Title: Whole-cell proteome of Mycolicibacterium smegmatis cultures with and without sub-inhibitory streptomycin at 15 hours [1-370 of 1852]

Mycolicibacterium smegmatis mc2155, a fast-growing relative of the tuberculosis bacillus, was grown in glucose-supplemented Middlebrook 7H9 broth. Streptomycin was added at one quarter of the concentration that kills 99% of cells, 2.5 hours after inoculation, and treated and untreated cultures were harvested at 15 hours. Streptomycin is an aminoglycoside that binds the 30S ribosomal subunit and causes mistranslation. The study, however, attributes its lethality mainly to a burst of ATP rather than to reactive oxygen species. Proteins came from the soluble fraction of bead-beaten cells, and treated and untreated samples are pooled here.

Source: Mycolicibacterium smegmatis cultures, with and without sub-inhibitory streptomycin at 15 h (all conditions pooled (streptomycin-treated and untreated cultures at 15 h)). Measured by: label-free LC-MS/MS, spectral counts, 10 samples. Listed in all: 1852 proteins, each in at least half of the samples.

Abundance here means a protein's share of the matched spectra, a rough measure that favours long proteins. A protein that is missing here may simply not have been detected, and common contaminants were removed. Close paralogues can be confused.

rank,gene,name,share (ppm),seen in
1,groES,Co-chaperonin GroES,17000,10/10
2,groEL2,Chaperonin GroEL 2,14000,10/10
3,tuf,Elongation factor Tu,9600,10/10
4,MSMEG_4757,fatty acid synthase,9200,10/10
5,acnA,Aconitate hydratase A,7000,10/10
6,dnaK,Chaperone protein DnaK,6900,10/10
7,MSMEG_6242,"alcohol dehydrogenase, iron-containing",6400,10/10
8,gapA,Glyceraldehyde-3-phosphate dehydrogenase,6200,10/10
9,MSMEG_1807,acetyl-/propionyl-coenzyme A carboxylase alpha chain,6100,10/10
10,MSMEG_3507,fructose-bisphosphate aldolase class-I,5900,10/10
11,rplL,ribosomal protein L7/L12,5200,10/10
12,aceA,isocitrate lyase,5100,10/10
13,MSMEG_1654,"isocitrate dehydrogenase, NADP-dependent",4700,10/10
14,pnp,Polyribonucleotide nucleotidyltransferase,4700,10/10
15,MSMEG_5273,beta-ketoadipyl CoA thiolase,4700,10/10
16,etfB,"electron transfer flavoprotein, beta subunit",4600,10/10
17,groEL1,Chaperonin GroEL 1,4500,10/10
18,glnA,Glutamine synthetase,4500,10/10
19,tsf,Elongation factor Ts,4500,10/10
20,etfA,"electron transfer flavoprotein, alpha subunit",4200,10/10
21,rpsA,Small ribosomal subunit protein bS1,4100,10/10
22,MSMEG_5790,Uncharacterized protein MSMEG_5790/MSMEI_5637,4100,10/10
23,MSMEG_0024,peptidyl-prolyl cis-trans isomerase B,4100,10/10
24,pckG,Phosphoenolpyruvate carboxykinase [GTP],4000,10/10
25,tig,Trigger factor,4000,10/10
26,MSMEG_1813,propionyl-CoA carboxylase beta chain,3900,10/10
27,sucD,"succinyl-CoA synthetase, alpha subunit",3900,10/10
28,MSMEG_3479,thiol peroxidase,3900,10/10
29,glcB,malate synthase G,3800,10/10
30,metK,S-adenosylmethionine synthase,3700,10/10
31,MSMEG_4920,Probable acetyl-CoA acetyltransferase,3700,10/10
32,tkt,transketolase,3600,10/10
33,eno,Enolase,3600,10/10
34,sucC,Succinate--CoA ligase [ADP-forming] subunit beta,3500,10/10
35,tal,Transaldolase,3500,10/10
36,ino1,Inositol-3-phosphate synthase,3500,10/10
37,atpD,ATP synthase subunit beta,3400,10/10
38,MSMEG_5789,Putative thiosulfate sulfurtransferase,3400,10/10
39,rpoA,DNA-directed RNA polymerase subunit alpha,3400,10/10
40,cspA,Probable cold shock protein A,3300,10/10
41,wag31,Cell wall synthesis protein Wag31,3200,10/10
42,atpA,ATP synthase subunit alpha,3100,10/10
43,MSMEG_2695,35 kDa protein,3100,10/10
44,MSMEG_6398,antigen 85-A,3000,10/10
45,MSMEG_5240,fumarate hydratase class II,3000,10/10
46,MSMEG_1543,eptc-inducible aldehyde dehydrogenase,3000,10/10
47,fadE5,Broad-specificity linear acyl-CoA dehydrogenase FadE5,2900,10/10
48,gltA,citrate synthase I,2900,10/10
49,pgk,Phosphoglycerate kinase,2800,10/10
50,MSMEG_0035,FHA domain protein,2800,10/10
51,MSMEG_0234,metallopeptidase,2700,10/10
52,rpoB,DNA-directed RNA polymerase subunit beta,2700,10/10
53,MSMEG_5720,putative 3-hydroxyacyl-CoA dehydrogenase,2700,10/10
54,glyA,Serine hydroxymethyltransferase,2700,10/10
55,thrC,Threonine synthase,2600,10/10
56,adk,Adenylate kinase,2600,10/10
57,acpM,Meromycolate extension acyl carrier protein,2600,10/10
58,asd,aspartate-semialdehyde dehydrogenase,2600,10/10
59,3-bisphosphoglycerate-dependent,,2600,10/10
60,pepN,aminopeptidase N,2600,10/10
61,katG1,Catalase-peroxidase 1,2500,10/10
62,MSMEG_4891,Alkyl hydroperoxide reductase C,2500,10/10
63,MSMEG_4340,NAD/mycothiol-dependent formaldehyde dehydrogenase,2500,10/10
64,gnd,"6-phosphogluconate dehydrogenase, decarboxylating",2400,10/10
65,MSMEG_6391,propionyl-CoA carboxylase beta chain,2400,10/10
66,MSMEG_5199,putative acyl-CoA dehydrogenase,2300,10/10
67,greA,Transcription elongation factor GreA,2300,10/10
68,ilvD,dihydroxy-acid dehydratase,2300,10/10
69,pgi,Glucose-6-phosphate isomerase,2300,10/10
70,MSMEG_5721,acetyl-CoA acetyltransferase,2200,10/10
71,katG2,Catalase-peroxidase 2,2200,10/10
72,MSMEG_3811,"universal stress protein family protein, putative",2200,10/10
73,clpC1,ATP-dependent Clp protease ATP-binding subunit ClpC1,2200,10/10
74,MSMEG_6518,Uncharacterized protein MSMEG_6518/MSMEI_6344,2100,10/10
75,MSMEG_0216,3-hydroxyacyl-CoA dehydrogenase,2100,10/10
76,MSMEG_5122,Ferredoxin,2100,10/10
77,sucB,"2-oxoglutarate dehydrogenase, E2 component, dihydrolipoamide succinyltransferase",2100,10/10
78,MSMEG_4272,HesB/YadR/YfhF family protein,2100,10/10
79,MSMEG_6431,Nucleoid-associated protein EspR,2000,10/10
80,purH,bifunctional purine biosynthesis protein PurH,2000,10/10
81,MSMEG_4327,3-oxoacyl-[acyl-carrier-protein] synthase 1,1900,10/10
82,MSMEG_2727,glutamate binding protein,1900,10/10
83,secA1,Protein translocase subunit SecA 1,1900,10/10
84,gatB,Aspartyl/glutamyl-tRNA(Asn/Gln) amidotransferase subunit B,1900,10/10
85,mhpF,Acetaldehyde dehydrogenase 2,1900,10/10
86,adhc1/adhC2,NADP-dependent alcohol dehydrogenase C 1,1900,10/10
87,sdhA,"succinate dehydrogenase, flavoprotein subunit",1900,10/10
88,MSMEG_0702,monooxygenase,1800,10/10
89,guaB1,GMP reductase,1800,10/10
90,MSMEG_1652,O-acetylhomoserine sulfhydrylase,1800,10/10
91,MSMEG_3247,branched-chain amino acid ABC transporter substrate-binding protein,1800,10/10
92,grpE,co-chaperone GrpE,1800,10/10
93,MSMEG_5427,ribose-phosphate pyrophosphokinase,1800,10/10
94,trxB,thioredoxin-disulfide reductase,1700,10/10
95,ilvC,Ketol-acid reductoisomerase (NADP(+)),1700,10/10
96,MSMEG_1665,aldehyde dehydrogenase (NAD) family protein,1700,10/10
97,MSMEG_6392,polyketide synthase,1700,10/10
98,MSMEG_1574,glutamate decarboxylase,1700,10/10
99,leuS,Leucine--tRNA ligase,1700,10/10
100,fabD,Malonyl CoA-acyl carrier protein transacylase,1700,10/10
101,6-bisphosphatase,,1700,10/10
102,MSMEG_1547,glycerol dehydratase large subunit,1700,10/10
103,rpoC,DNA-directed RNA polymerase subunit beta',1600,10/10
104,ileS,isoleucyl-tRNA synthetase,1600,10/10
105,MSMEG_6142,UDP-glucose 4-epimerase,1600,10/10
106,gcvP,glycine dehydrogenase,1600,10/10
107,MSMEG_2450,adenosylmethionine--8-amino-7-oxononanoate transaminase,1600,10/10
108,MSMEG_5412,immunogenic protein MPT63,1600,10/10
109,kgd,Multifunctional 2-oxoglutarate metabolism enzyme,1600,10/10
110,MSMEG_5538,[NADP+] succinate-semialdehyde dehydrogenase,1600,10/10
111,MSMEG_6459,ferredoxin-dependent glutamate synthase 1,1600,10/10
112,lpdA,dihydrolipoamide dehydrogenase,1600,10/10
113,MSMEG_4533,sulfate-binding protein,1600,10/10
114,garA,Glycogen accumulation regulator GarA,1600,10/10
115,rplA,Large ribosomal subunit protein uL1,1500,10/10
116,dps,DNA protection during starvation protein,1500,10/10
117,MSMEG_0372,"Oxidoreductase, short chain dehydrogenase/reductase family protein",1500,10/10
118,MSMEG_6511,acyl-CoA dehydrogenase domain protein,1500,10/10
119,MSMEG_4306,Uncharacterized protein,1500,10/10
120,MSMEG_4692,Uncharacterized protein MSMEG_4692/MSMEI_4575,1500,10/10
121,rho,transcription termination factor Rho,1500,10/10
122,frr,Ribosome-recycling factor,1500,10/10
123,fbpB,Diacylglycerol acyltransferase/mycolyltransferase Ag85B,1500,10/10
124,MSMEG_1809,putative thiosulfate sulfurtransferase,1500,10/10
125,ssb,Single-stranded DNA-binding protein,1500,10/10
126,MSMEG_3618,alanine and proline-rich secreted protein apa,1500,10/10
127,MSMEG_4976,isochorismatase hydrolase,1500,10/10
128,pat,Aromatic amino acid aminotransferase,1500,10/10
129,glyS,glycyl-tRNA synthetase,1500,10/10
130,pdxS,Pyridoxal 5'-phosphate synthase subunit PdxS,1400,10/10
131,rplI,Large ribosomal subunit protein bL9,1400,10/10
132,MSMEG_3235,"ABC-type amino acid transport system, secreted component",1400,10/10
133,MSMEG_1546,coenzyme B12-dependent glycerol dehydrogenase small subunit,1400,10/10
134,MSMEG_2658,beta-lactamase,1400,10/10
135,MSMEG_1662,taurine-pyruvate aminotransferase,1400,10/10
136,glgX,glycogen debranching enzyme GlgX,1400,10/10
137,MSMEG_6452,[NADP+] succinate-semialdehyde dehydrogenase,1400,10/10
138,MSMEG_6512,acyl-CoA dehydrogenase domain protein,1400,10/10
139,MSMEG_4367,Formamidase,1400,10/10
140,MSMEG_2407,Aldo-keto reductase MSMEG_2407/MSMEI_2346,1400,10/10
141,MSMEG_3159,methylmalonyl-CoA mutase large subunit,1400,10/10
142,MSMEG_3106,quinone oxidoreductase,1400,10/10
143,ndk,Nucleoside diphosphate kinase,1400,10/10
144,MSMEG_5680,glyoxalase family protein,1400,10/10
145,MSMEG_0361,Glycosyl hydrolase family protein 3,1400,10/10
146,MSMEG_5183,3-Hydroxyacyl-CoA dehydrogenase,1400,10/10
147,serA,D-3-phosphoglycerate dehydrogenase,1400,10/10
148,MSMEG_2750,iron-dependent repressor IdeR,1400,10/10
149,MSMEG_0550,sulfonate binding protein,1400,10/10
150,MSMEG_1684,Primosomal protein,1400,10/10
151,proC,pyrroline-5-carboxylate reductase,1300,10/10
152,MSMEG_1950,CsbD family protein,1300,10/10
153,rplE,Large ribosomal subunit protein uL5,1300,10/10
154,MSMEG_0732,chaperone ClpB,1300,10/10
155,MSMEG_5270,cystathionine beta-synthase,1300,10/10
156,atpFH,ATP synthase subunit b-delta,1300,10/10
157,MSMEG_2408,Aldo-keto reductase MSMEG_2408/MSMEI_2347,1300,10/10
158,MSMEG_0912,3-hydroxybutyryl-CoA dehydrogenase,1300,10/10
159,MSMEG_5890,Uncharacterized protein,1300,10/10
160,MSMEG_5512,magnesium chelatase,1300,10/10
161,acsA,Acetyl-coenzyme A synthetase,1300,10/10
162,MSMEG_2731,Uncharacterized protein MSMEG_2731/MSMEI_2664,1300,10/10
163,MSMEG_0233,lipoprotein Lpps,1300,10/10
164,metZ,O-succinylhomoserine sulfhydrylase,1300,10/10
165,MSMEG_6353,"Delta3,5-delta2,4-dienoyl-CoA isomerase",1300,10/10
166,mIHF,Integration host factor,1300,10/10
167,sdhB,"succinate dehydrogenase, iron-sulfur protein",1300,10/10
168,sodA,Superoxide dismutase [Mn],1300,10/10
169,MSMEG_1603,Uncharacterized oxidoreductase MSMEG_1603/MSMEI_1564,1300,10/10
170,prcB,Proteasome subunit beta,1300,10/10
171,xypA,Xylitol-binding protein,1300,10/10
172,fadD32,Long-chain-fatty-acid--AMP ligase FadD32,1300,10/10
173,hemL,"Glutamate-1-semialdehyde 2,1-aminomutase",1300,10/10
174,pheT,"phenylalanyl-tRNA synthetase, beta subunit",1300,10/10
175,proS,Proline--tRNA ligase,1300,10/10
176,topA,DNA topoisomerase 1,1200,10/10
177,mutA,"methylmalonyl-CoA mutase, small subunit",1200,10/10
178,MSMEG_0531,putative acyl-CoA dehydrogenase,1200,10/10
179,bpa,Bacterial proteasome activator,1200,10/10
180,ilvE,Branched-chain-amino-acid aminotransferase,1200,10/10
181,MSMEG_1957,Hydrolase,1200,10/10
182,atpC,ATP synthase epsilon chain,1200,10/10
183,MSMEG_5684,"phosphoserine aminotransferase, putative",1200,10/10
184,bphI-2,4-hydroxy-2-oxovalerate aldolase 2,1200,10/10
185,atpG,ATP synthase gamma chain,1200,10/10
186,MSMEG_3058,Lipoprotein,1200,10/10
187,MSMEG_1416,Pyridine nucleotide-disulphide oxidoreductase,1200,10/10
188,MSMEG_3619,short chain dehydrogenase,1200,10/10
189,MSMEG_4535,Trehalase,1200,10/10
190,MSMEG_6286,Putative aminotransferase MSMEG_6286/MSMEI_6121,1200,10/10
191,MSMEG_6941,R3H domain-containing protein,1200,10/10
192,panB,3-methyl-2-oxobutanoate hydroxymethyltransferase,1200,10/10
193,leuA,2-isopropylmalate synthase,1200,10/10
194,MSMEG_5839,protease 2,1200,10/10
195,pstS,"phosphate ABC transporter, phosphate-binding protein PstS",1100,10/10
196,purC,Phosphoribosylaminoimidazole-succinocarboxamide synthase,1100,10/10
197,purA,Adenylosuccinate synthetase,1100,10/10
198,MSMEG_6127,anti-anti-sigma factor,1100,10/10
199,MSMEG_4328,3-oxoacyl-[acyl-carrier-protein] synthase 2,1100,10/10
200,guaB,inosine-5'-monophosphate dehydrogenase,1100,10/10
201,prfB,Peptide chain release factor 2,1100,10/10
202,MSMEG_5830,29 kda antigen Cfp29,1100,10/10
203,ahpD,Alkyl hydroperoxide reductase AhpD,1100,10/10
204,MSMEG_5197,long-chain specific acyl-CoA dehydrogenase,1100,10/10
205,MSMEG_3125,cysteine desulfurase,1100,10/10
206,ftsZ,cell division protein FtsZ,1100,10/10
207,dnaN,Beta sliding clamp,1100,10/10
208,xylB,xylulokinase,1100,10/10
209,MSMEG_2381,Peptidase S9 prolyl oligopeptidase catalytic domain-containing protein,1100,10/10
210,MSMEG_3209,bifunctional HisA/TrpF protein,1100,10/10
211,leuC,"3-isopropylmalate dehydratase, large subunit",1100,10/10
212,leuB,3-isopropylmalate dehydrogenase,1100,10/10
213,MSMEG_1033,Ribonucleoside-diphosphate reductase subunit beta,1100,10/10
214,gcvT,glycine cleavage system T protein,1100,10/10
215,ychF,GTP-binding protein YchF,1100,10/10
216,rplD,Large ribosomal subunit protein uL4,1100,10/10
217,MSMEG_2839,transcriptional accessory protein,1100,10/10
218,MSMEG_1934,ATP-binding protein,1000,10/10
219,MSMEG_6189,"transcriptional regulator, Crp/Fnr family protein",1000,10/10
220,MSMEG_4700,"ABC-transporter protein, ATP binding component",1000,10/10
221,MSMEG_1735,dihydrolipoamide dehydrogenase,1000,10/10
222,MSMEG_4684,ribose 5-phosphate isomerase,1000,10/10
223,MSMEG_2365,glutamyl-tRNA(Gln) amidotransferase subunit A,1000,10/10
224,MSMEG_0243,Haemophore haem-binding domain-containing protein,1000,10/10
225,MSMEG_2080,putative acyl-CoA dehydrogenase,1000,10/10
226,menB,"1,4-dihydroxy-2-naphthoyl-CoA synthase",1000,10/10
227,folD,Bifunctional protein FolD,1000,10/10
228,rplF,Large ribosomal subunit protein uL6,1000,10/10
229,rpmC,Large ribosomal subunit protein uL29,1000,10/10
230,MSMEG_1285,tetratricopeptide repeat family protein,1000,10/10
231,thpA,D-threitol-binding protein,1000,10/10
232,MSMEG_2739,LGFP repeat protein,1000,10/10
233,rpsE,Small ribosomal subunit protein uS5,1000,10/10
234,rplJ,Large ribosomal subunit protein uL10,1000,10/10
235,MSMEG_5770,Uncharacterized protein,1000,10/10
236,MSMEG_5037,"Oxidoreductase, FAD-binding",1000,10/10
237,MSMEG_4313,glyoxalase/bleomycin resistance protein/dioxygenase,990,10/10
238,MSMEG_4200,peptidase M20,990,10/10
239,MSMEG_5265,putative cystathionine gamma-synthase,990,10/10
240,gltX,Glutamate--tRNA ligase,990,10/10
241,rpsI,Small ribosomal subunit protein uS9,980,10/10
242,pyc,pyruvate carboxylase,980,10/10
243,MSMEG_6565,N-acetyltransferase domain-containing protein,980,10/10
244,MSMEG_6008,acetyl-CoA acetyltransferase,980,10/10
245,MSMEG_0559,conserved domain protein,980,10/10
246,argJ,arginine biosynthesis bifunctional protein ArgJ,980,10/10
247,trpE,Anthranilate synthase component 1,970,10/10
248,MSMEG_0913,methoxy mycolic acid synthase 1,970,10/10
249,rpsG,Small ribosomal subunit protein uS7,970,10/10
250,MSMEG_5198,carnitinyl-CoA dehydratase,970,10/10
251,MSMEG_4295,"Hydrolase, alpha/beta fold family protein",970,10/10
252,MSMEG_4464,modulator of DNA gyrase,970,10/10
253,MSMEG_1821,acyl-CoA dehydrogenase,970,10/10
254,dapD,"2,3,4,5-tetrahydropyridine-2,6-dicarboxylate N-succinyltransferase",960,10/10
255,MSMEG_3605,sorbitol dehydrogenase,960,10/10
256,mspB/mspA/mspC/…,Porin MspB,960,10/10
257,hup,DNA-binding protein HupB,960,10/10
258,MSMEG_4633,"peptidase S9, prolyl oligopeptidase",950,10/10
259,MSMEG_3147,,950,10/10
260,MSMEG_6410,Putative Rieske 2Fe-2S iron-sulfur protein MSMEG_6410/MSMEI_6242,950,10/10
261,purB,adenylosuccinate lyase,950,10/10
262,tpiA,triosephosphate isomerase,950,10/10
263,MSMEG_4281,cytosol aminopeptidase,940,10/10
264,metH,methionine synthase,940,10/10
265,metE,5-methyltetrahydropteroyltriglutamate-- homocysteine S-methyltransferase,940,10/10
266,rpsB,Small ribosomal subunit protein uS2,940,10/10
267,MSMEG_5328,dUTPase,940,10/10
268,MSMEG_0919,heparin-binding hemagglutinin,940,10/10
269,pgl,6-phosphogluconolactonase,940,10/10
270,argS,Arginine--tRNA ligase,930,10/10
271,fgd,F420-dependent glucose-6-phosphate dehydrogenase,930,10/10
272,MSMEG_2758,sigma factor MysA,920,10/10
273,mce,methylmalonyl-CoA epimerase,920,10/10
274,prcA,Proteasome subunit alpha,920,10/10
275,dapA,dihydrodipicolinate synthase,910,10/10
276,rpsH,Small ribosomal subunit protein uS8,910,10/10
277,MSMEG_5837,glutathione peroxidase family protein,910,10/10
278,MSMEG_5121,Aminotransferase,910,10/10
279,MSMEG_0239,O-acetylhomoserine/O-acetylserine sulfhydrylase,910,10/10
280,MSMEG_0643,"extracellular solute-binding protein, family protein 5, putative",900,10/10
281,MSMEG_0464,phosphomethylpyrimidine kinase,900,10/10
282,bfrB,Ferritin BfrB,900,10/10
283,MSMEG_3864,,890,10/10
284,MSMEG_4463,CalR5 protein,890,10/10
285,gyrA,DNA gyrase subunit A,890,10/10
286,MSMEG_1165,Nucleotide-binding protein MSMEG_1165,890,10/10
287,ffh,signal recognition particle protein,890,10/10
288,MSMEG_5715,Luciferase-like domain-containing protein,880,10/10
289,MSMEG_3620,Luciferase-like domain-containing protein,880,10/10
290,rpsJ,Small ribosomal subunit protein uS10,880,10/10
291,MSMEG_1610,glutamine-hydrolyzing GMP synthase,880,10/10
292,mazG,Nucleoside triphosphate pyrophosphohydrolase,880,10/10
293,MSMEG_6086,antibiotic biosynthesis monooxygenase domain protein,880,10/10
294,MSMEG_1051,Immunogenic protein MPB64/MPT64,870,10/10
295,MSMEG_5055,NAD-dependent malic enzyme,870,10/10
296,gcvH,Glycine cleavage system H protein,870,10/10
297,purL,phosphoribosylformylglycinamidine synthase II,870,10/10
298,MSMEG_5435,Putative ligase MSMEG_5435/MSMEI_5285,870,10/10
299,alaS,Alanine--tRNA ligase,870,10/10
300,sufB,FeS assembly protein SufB,870,10/10
301,purK,"phosphoribosylaminoimidazole carboxylase, ATPase subunit",870,10/10
302,MSMEG_2416,Cell division initiation protein,860,10/10
303,trx,thioredoxin,860,10/10
304,rplB,Large ribosomal subunit protein uL2,860,10/10
305,MSMEG_2026,short chain dehydrogenase,860,10/10
306,MSMEG_5773,fatty acid desaturase,850,10/10
307,MSMEG_1951,conserved domain protein,850,10/10
308,ppa,inorganic pyrophosphatase,850,10/10
309,MSMEG_1634,probable forkhead-associated protein,850,10/10
310,rpsD,Small ribosomal subunit protein uS4,840,10/10
311,MSMEG_3044,dihydroorotase,840,10/10
312,sufC,FeS assembly ATPase SufC,840,10/10
313,MSMEG_4917,tetratricopeptide repeat domain protein,840,10/10
314,zwf,glucose-6-phosphate 1-dehydrogenase,840,10/10
315,MSMEG_1517,"spfh domain/band 7 family protein, putative",840,10/10
316,glf,UDP-galactopyranose mutase,840,10/10
317,MSMEG_5734,alpha-methylacyl-CoA racemase,830,10/10
318,MSMEG_4971,oxidoreductase,830,10/10
319,bfr,bacterioferritin,830,10/10
320,hisG,ATP phosphoribosyltransferase,830,10/10
321,esxB,ESAT-6-like protein EsxB,820,10/10
322,MSMEG_5081,DUF3117 domain-containing protein,820,10/10
323,MSMEG_4915,alpha-glucan phosphorylase family protein,820,10/10
324,MSMEG_6636,[Mn] superoxide dismutase,810,10/10
325,MSMEG_4646,pyruvate synthase,810,10/10
326,MSMEG_4476,Uncharacterized protein,810,10/10
327,MSMEG_5070,Trypsin,810,10/10
328,MSMEG_2611,pyridine nucleotide-disulphide oxidoreductase family protein,810,10/10
329,MSMEG_6804,sugar ABC transporter substrate-binding protein,810,10/10
330,rpsP,Small ribosomal subunit protein bS16,800,10/10
331,purD,phosphoribosylamine--glycine ligase,800,10/10
332,glgB,"1,4-alpha-glucan branching enzyme GlgB",800,8/10
333,MSMEG_0754,DUF3151 domain-containing protein,800,10/10
334,mmsA,methylmalonate-semialdehyde dehydrogenase,800,10/10
335,MSMEG_3810,Hydrolase,800,10/10
336,MSMEG_1039,Periplasmic binding protein,790,10/10
337,MSMEG_2669,Hydrolase,790,10/10
338,MSMEG_3641,VWFA domain-containing protein,790,10/10
339,MSMEG_2410,putative serine-threonine protein kinase,790,10/10
340,MSMEG_4474,acyl-CoA oxidase,790,10/10
341,ispG,4-hydroxy-3-methylbut-2-en-1-yl diphosphate synthase,790,10/10
342,MSMEG_6740,1-aminocyclopropane-1-carboxylate deaminase,780,10/10
343,MSMEG_2941,NAD dependent epimerase/dehydratase family protein,780,10/10
344,MSMEG_5248,acyl-[ACP] desaturase,780,10/10
345,MSMEG_5258,steroid delta-isomerase,780,10/10
346,thiD,phosphomethylpyrimidine kinase,780,10/10
347,leuD,"3-isopropylmalate dehydratase, small subunit",780,10/10
348,ehuB,ectoine/hydroxyectoine ABC transporter solute-binding protein,780,10/10
349,MSMEG_3493,putative secreted protein,780,10/10
350,MSMEG_5442,glutamate dehydrogenase,770,10/10
351,MSMEG_5276,enoyl-CoA hydratase,770,10/10
352,zwf,Glucose-6-phosphate 1-dehydrogenase,770,10/10
353,katA,catalase KatA,770,10/10
354,argH,Argininosuccinate lyase,770,10/10
355,nadA,"quinolinate synthetase complex, A subunit",770,10/10
356,MSMEG_0422,Transferase,760,10/10
357,MSMEG_3881,proline dipeptidase,760,10/10
358,MSMEG_0899,prolyl oligopeptidase family protein,760,9/10
359,prfA,peptide chain release factor 1,750,10/10
360,hisS,histidyl-tRNA synthetase,750,10/10
361,MSMEG_2136,,750,10/10
362,mpa,Proteasome-associated ATPase,750,10/10
363,MSMEG_4301,acyl-CoA synthase,750,10/10
364,MSMEG_2426,nitrogen regulatory protein P-II,750,10/10
365,MSMEG_3004,Deazaflavin-dependent nitroreductase family protein,750,10/10
366,7-dimethyl-8-ribityllumazine,,740,10/10
367,MSMEG_0317,conserved hypothetical protein,740,10/10
368,rplC,Large ribosomal subunit protein uL3,740,10/10
369,MSMEG_6280,Nucleoid-associated protein MSMEG_6280,740,10/10
370,recA,Protein RecA,740,10/10

The chaperones GroES and GroEL2, elongation factor Tu and fatty acid synthase lead the list, with DnaK close behind, as expected for an actively growing mycobacterium. Central carbon metabolism is prominent, including aconitase, isocitrate dehydrogenase, phosphoenolpyruvate carboxykinase and both glyoxylate shunt enzymes, isocitrate lyase and malate synthase. Values are shares of total spectral counts, not absolute amounts. Only the soluble lysate was analysed, so membrane and cell-wall proteins may be underrepresented.